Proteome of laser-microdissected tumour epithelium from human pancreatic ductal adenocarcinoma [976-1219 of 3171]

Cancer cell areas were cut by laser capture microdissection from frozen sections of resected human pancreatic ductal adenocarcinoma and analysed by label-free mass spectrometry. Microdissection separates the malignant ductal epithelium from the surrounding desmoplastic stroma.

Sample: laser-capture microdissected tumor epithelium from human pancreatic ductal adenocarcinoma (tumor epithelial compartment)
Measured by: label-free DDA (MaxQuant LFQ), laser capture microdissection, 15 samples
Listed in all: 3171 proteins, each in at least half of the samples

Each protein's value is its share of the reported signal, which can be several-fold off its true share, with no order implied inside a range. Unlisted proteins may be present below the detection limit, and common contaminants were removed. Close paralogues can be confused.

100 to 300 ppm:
Gene name,Protein
ABCE1,ATP-binding cassette sub-family E member 1
ACSL5/ACSL6,Long-chain-fatty-acid--CoA ligase 5
ADD1/ADD2,Alpha-adducin
ADD3,Gamma-adducin
AEBP1,Adipocyte enhancer-binding protein 1
ALDH7A1,Alpha-aminoadipic semialdehyde dehydrogenase
ARFIP1,Arfaptin-1
ARL1,ADP-ribosylation factor-like protein 1
ARL6IP5,PRA1 family protein 3
ATAD3A,ATPase family AAA domain-containing protein 3A
ATP5MK,"ATP synthase F(0) complex subunit k, mitochondrial"
ATP5PF,"ATP synthase peripheral stalk subunit F6, mitochondrial"
ATP6V1A,V-type proton ATPase catalytic subunit A
B2M,Beta-2-microglobulin
BANF1,Barrier-to-autointegration factor
BLVRB,Flavin reductase (NADPH)
BSG,Basigin
CD63,CD63 antigen
CDC37,Hsp90 co-chaperone Cdc37
CDK1/CDK15/CDK14,Cyclin-dependent kinase 1
CHD4/CHD5,Chromodomain-helicase-DNA-binding protein 4
COL3A1,Collagen alpha-1(III) chain
CROCC/CROCCP3,Rootletin
CTBP1,C-terminal-binding protein 1
DDAH2,Putative hydrolase DDAH2
DDX21,Nucleolar RNA helicase 2
DDX42,ATP-dependent RNA helicase DDX42
DKC1,H/ACA ribonucleoprotein complex subunit DKC1
DLAT,"Dihydrolipoyllysine-residue acetyltransferase component of pyruvate dehydrogenase complex, mitochondrial"
DNAJB1,DnaJ homolog subfamily B member 1
DNPEP,Aspartyl aminopeptidase
DYNC1I2,Cytoplasmic dynein 1 intermediate chain 2
ECI1,"Enoyl-CoA delta isomerase 1, mitochondrial"
EHD2,EH domain-containing protein 2
EIF3D,Eukaryotic translation initiation factor 3 subunit D
EIF3F,Eukaryotic translation initiation factor 3 subunit F
EIF3J,Eukaryotic translation initiation factor 3 subunit J
ETF1,Eukaryotic peptide chain release factor subunit 1
FAT3,Protocadherin Fat 3
FKBP3,Peptidyl-prolyl cis-trans isomerase FKBP3
GALNT3,Polypeptide N-acetylgalactosaminyltransferase 3
GCA,Grancalcin
GCG,Pro-glucagon
GPRC5A,Retinoic acid-induced protein 3
GTF3C1,General transcription factor 3C polypeptide 1
IDH3A,"Isocitrate dehydrogenase [NAD] subunit alpha, mitochondrial"
INS/INS-IGF2,Insulin
IST1,IST1 homolog
ITIH2,Inter-alpha-trypsin inhibitor heavy chain H2
KCTD12/KCTD16/KCTD8,BTB/POZ domain-containing protein KCTD12
LAMA3,Laminin subunit alpha-3
MARCKS,Myristoylated alanine-rich C-kinase substrate
MARS1,"Methionine--tRNA ligase, cytoplasmic"
MCCC2,"Methylcrotonoyl-CoA carboxylase beta chain, mitochondrial"
MTPN,Myotrophin
MYO1E,Unconventional myosin-Ie
NARS1,"Asparagine--tRNA ligase, cytoplasmic"
NUCB2,Nucleobindin-2
NUDT21,Cleavage and polyadenylation specificity factor subunit 5
OCIAD1,OCIA domain-containing protein 1
P4HA1,Prolyl 4-hydroxylase subunit alpha-1
PAFAH1B2,Platelet-activating factor acetylhydrolase IB subunit alpha2
PAFAH1B3,Platelet-activating factor acetylhydrolase IB subunit alpha1
PAK2,Serine/threonine-protein kinase PAK 2
PARVA/PARVB,Alpha-parvin
PDLIM7,PDZ and LIM domain protein 7
PDXK,Pyridoxal kinase
PKP2,Plakophilin-2
PMM2/PMM1,Phosphomannomutase 2
PPIH,Peptidyl-prolyl cis-trans isomerase H
PPP2CA,Serine/threonine-protein phosphatase 2A catalytic subunit alpha isoform
PSMC1,26S proteasome regulatory subunit 4
RAB3D,Ras-related protein Rab-3D
RAD50,DNA repair protein RAD50
RANGAP1,Ran GTPase-activating protein 1
RBM25,RNA-binding protein 25
RCC1,Regulator of chromosome condensation
RPL19,Large ribosomal subunit protein eL19
RPS21,Small ribosomal subunit protein eS21
RTRAF,"RNA transcription, translation and transport factor protein"
SAFB2,Scaffold attachment factor B2
SAMM50,Sorting and assembly machinery component 50 homolog
SCFD1,Sec1 family domain-containing protein 1
SEC11A,Signal peptidase complex catalytic subunit SEC11A
SEC24C,Protein transport protein Sec24C
SELENBP1,Methanethiol oxidase
SLC25A1,"Tricarboxylate transport protein, mitochondrial"
SNRNP70,U1 small nuclear ribonucleoprotein 70 kDa
SRP68,Signal recognition particle subunit SRP68
SRRT,Serrate RNA effector molecule homolog
STT3B,Dolichyl-diphosphooligosaccharide--protein glycosyltransferase subunit STT3B
TAP2,Antigen peptide transporter 2
TARDBP,TAR DNA-binding protein 43
THRAP3,Thyroid hormone receptor-associated protein 3
TM9SF4,Transmembrane 9 superfamily member 4
TNPO1,Transportin-1
TRAM1,Translocating chain-associated membrane protein 1
TSN,Translin
TWF2/TLR9,Twinfilin-2
TXNL1,Thioredoxin-like protein 1
VAMP2/VAMP1,Vesicle-associated membrane protein 2
VTN,Vitronectin

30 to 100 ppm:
Gene name,Protein
ABCC3,ATP-binding cassette sub-family C member 3
ABHD14B,Putative protein-lysine deacylase ABHD14B
ACIN1,Apoptotic chromatin condensation inducer in the nucleus
ACOX1,Peroxisomal acyl-coenzyme A oxidase 1
ACP1,Low molecular weight phosphotyrosine protein phosphatase
ADAM10,Disintegrin and metalloproteinase domain-containing protein 10
AGPS,"Alkyldihydroxyacetonephosphate synthase, peroxisomal"
AK1/AK5,Adenylate kinase isoenzyme 1
AKR1B10/AKR1B15,Aldo-keto reductase family 1 member B10
AKR7A3/AKR7L,Aldo-keto reductase family 7 member A3
AP1B1,AP-1 complex subunit beta-1
AP1M2,AP-1 complex subunit mu-2
AP3B1/AP3B2,AP-3 complex subunit beta-1
ARHGDIB,Rho GDP-dissociation inhibitor 2
ATL3,Atlastin-3
ATP13A1,Endoplasmic reticulum transmembrane helix translocase
BUB3,Mitotic checkpoint protein BUB3
CACYBP,Calcyclin-binding protein
CAMK2D,Calcium/calmodulin-dependent protein kinase type II subunit delta
CAPS,Calcyphosin
CASK,Peripheral plasma membrane protein CASK
CCDC47,PAT complex subunit CCDC47
CD47,Leukocyte surface antigen CD47
CHMP4B,Charged multivesicular body protein 4b
CISD1,CDGSH iron-sulfur domain-containing protein 1
CLDN3/CLDN4/CLDN9/…,Claudin-3
CLIC4,Chloride intracellular channel protein 4
CNOT1,CCR4-NOT transcription complex subunit 1
COL4A1/COL4A5,Collagen alpha-1(IV) chain
CSDE1,Cold shock domain-containing protein E1
CYRIB,CYFIP-related Rac1 interactor B
DDX23,Probable ATP-dependent RNA helicase DDX23
DDX46,Probable ATP-dependent RNA helicase DDX46
DEK,Protein DEK
DNAJA1,DnaJ homolog subfamily A member 1
DNAJC10,DnaJ homolog subfamily C member 10
DNM1L,Dynamin-1-like protein
DPP7,Dipeptidyl peptidase 2
DUSP3,Dual specificity protein phosphatase 3
EIF3G,Eukaryotic translation initiation factor 3 subunit G
EIF5,Eukaryotic translation initiation factor 5
EMD,Emerin
ENDOD1,Endonuclease domain-containing 1 protein
EPB41L1,Band 4.1-like protein 1
EPS8L2,Epidermal growth factor receptor kinase substrate 8-like protein 2
ESD,S-formylglutathione hydrolase
ESYT2,Extended synaptotagmin-2
F2,Prothrombin
FBLN2,Fibulin-2
FERMT3,Fermitin family homolog 3
FKBP2,Peptidyl-prolyl cis-trans isomerase FKBP2
FUBP3,Far upstream element-binding protein 3
GALNT2,Polypeptide N-acetylgalactosaminyltransferase 2
GALNT4,Polypeptide N-acetylgalactosaminyltransferase 4
GALNT7,N-acetylgalactosaminyltransferase 7
GATM,"Glycine amidinotransferase, mitochondrial"
GBE1,"1,4-alpha-glucan-branching enzyme"
GCC2,GRIP and coiled-coil domain-containing protein 2
GMPPB,Mannose-1-phosphate guanylyltransferase catalytic subunit beta
GNAS/GNAL,Guanine nucleotide-binding protein G(s) subunit alpha isoforms short
GORASP2,Golgi reassembly-stacking protein 2
GOT1,"Aspartate aminotransferase, cytoplasmic"
GSS,Glutathione synthetase
H6PD,GDH/6PGL endoplasmic bifunctional protein
HTATIP2,Protein HTATIP2
IGHA2,Immunoglobulin alpha-2 heavy chain
IPO7,Importin-7
JCHAIN,Immunoglobulin J chain
LRRFIP1,Leucine-rich repeat flightless-interacting protein 1
LXN,Latexin
MLPH,Melanophilin
MNDA,Myeloid cell nuclear differentiation antigen
MYL1/MYL3,"Myosin light chain 1/3, skeletal muscle isoform"
MYL9,Myosin regulatory light polypeptide 9
NAP1L1,Nucleosome assembly protein 1-like 1
NDRG1,Protein NDRG1
NDUFA4,Cytochrome c oxidase subunit NDUFA4
NDUFA9,"NADH dehydrogenase [ubiquinone] 1 alpha subcomplex subunit 9, mitochondrial"
NHERF1,Na(+)/H(+) exchange regulatory cofactor NHE-RF1
NME3,Nucleoside diphosphate kinase 3
NUDC,Nuclear migration protein nudC
NUP93,Nuclear pore complex protein Nup93
NUTF2,Nuclear transport factor 2
OSBP/OSBP2,Oxysterol-binding protein 1
PCBD1,Pterin-4-alpha-carbinolamine dehydratase
PCYT2,Ethanolamine-phosphate cytidylyltransferase
PDCD6,Programmed cell death protein 6
PITRM1,"Presequence protease, mitochondrial"
PON2,Serum paraoxonase/arylesterase 2
PPP1CB,Serine/threonine-protein phosphatase PP1-beta catalytic subunit
PPP3CA,Protein phosphatase 3 catalytic subunit alpha
PSMD4/PIPSL,26S proteasome non-ATPase regulatory subunit 4
PSMD5,26S proteasome non-ATPase regulatory subunit 5
PSPC1,Paraspeckle component 1
PURA,Transcriptional activator protein Pur-alpha
RAB27A,Ras-related protein Rab-27A
RDH11,Retinol dehydrogenase 11
REEP5,Receptor expression-enhancing protein 5
RPL34,Large ribosomal subunit protein eL34
RPS23,Small ribosomal subunit protein uS12
RRAS,Ras-related protein R-Ras
RSL1D1,Ribosomal L1 domain-containing protein 1
RSU1,Ras suppressor protein 1
RTN3,Reticulon-3
SEC23A,Protein transport protein Sec23A
SEC23B,Protein transport protein Sec23B
SEC23IP,SEC23-interacting protein
SEPTIN8,Septin-8
SF3A3,Splicing factor 3A subunit 3
SNRPD3,Small nuclear ribonucleoprotein Sm D3
SNX2,Sorting nexin-2
SPCS2,Signal peptidase complex subunit 2
SPCS3,Signal peptidase complex subunit 3
SPR/NFIL3,Sepiapterin reductase
SPTBN2,"Spectrin beta chain, non-erythrocytic 2"
SRP72,Signal recognition particle subunit SRP72
STOM,Stomatin
STOML2,"Stomatin-like protein 2, mitochondrial"
SUGT1,Protein SGT1 homolog
SUN1,SUN domain-containing protein 1
SYPL1,Synaptophysin-like protein 1
TACSTD2,Tumor-associated calcium signal transducer 2
TAPBP,Tapasin
TECR,Very-long-chain enoyl-CoA reductase
TES,Testin
TFRC,Transferrin receptor protein 1
TMEM165,Putative divalent cation/proton antiporter TMEM165
TNS1,Tensin-1
TPSAB1/TPSB2/TPSD1/…,Tryptase alpha/beta-1
TUBA1A/TUBA3E,Tubulin alpha-1A chain
TUBB3,Tubulin beta-3 chain
UBA2,SUMO-activating enzyme subunit 2
UBR4,E3 ubiquitin-protein ligase UBR4
UQCRFS1/UQCRFS1P1,"Cytochrome b-c1 complex subunit Rieske, mitochondrial"
USP7,Ubiquitin carboxyl-terminal hydrolase 7
UTRN,Utrophin
VAMP8,Vesicle-associated membrane protein 8
VAPB,Vesicle-associated membrane protein-associated protein B/C
VPS29,Vacuolar protein sorting-associated protein 29
XPNPEP1,Xaa-Pro aminopeptidase 1
YARS1,"Tyrosine--tRNA ligase, cytoplasmic"
ZZEF1,Zinc finger ZZ-type and EF-hand domain-containing protein 1